**PF3D7_1461400 – MORN repeat protein, putative, Plasmodium falciparum**

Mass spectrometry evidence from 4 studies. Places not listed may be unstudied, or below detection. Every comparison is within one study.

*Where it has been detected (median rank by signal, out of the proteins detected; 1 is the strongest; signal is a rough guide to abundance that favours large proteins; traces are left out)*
* gametocytes  no. 510 of 4300 (1 study)
* cultured cells (Plasmodium falciparum with Homo sapiens)  no. 470 of 2500 (1 study)
* cultured cells  no. 1600 of 3800 (2 studies, 1500 to 1700)
* asexual blood stage (Plasmodium falciparum with Homo sapiens)  no. 2100 of 5900 (1 study)